Title: Pseudomonas putida Signal peptidase I (lepB)

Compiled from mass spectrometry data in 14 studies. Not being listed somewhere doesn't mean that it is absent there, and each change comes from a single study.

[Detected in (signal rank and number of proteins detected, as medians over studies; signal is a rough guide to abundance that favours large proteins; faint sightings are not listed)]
cultured cells	rank 860 of 2000 (13 studies, middle half 690 to 920)

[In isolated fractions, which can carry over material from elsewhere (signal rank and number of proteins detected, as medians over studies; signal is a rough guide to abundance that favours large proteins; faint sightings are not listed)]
cultured cells, membranes	rank 680 of 2400 (1 study)

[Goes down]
Pseudomonas putida KT2440 isoprenol-producing CRISPRi strains; CRISPRi of PP_0812, PP_0815 vs control strain: 1.5x (n=3)